**Danio rerio ube2g2 (Ubiquitin-conjugating enzyme E2 G2)**

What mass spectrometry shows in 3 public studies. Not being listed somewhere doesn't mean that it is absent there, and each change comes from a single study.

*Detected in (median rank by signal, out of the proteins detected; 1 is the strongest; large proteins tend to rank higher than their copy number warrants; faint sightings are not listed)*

liver; rank 2700 of 5200 (1 study)
PAC2 cells; rank 3700 of 6400 (1 study)
larval trunk; rank 3900 of 5700 (1 study)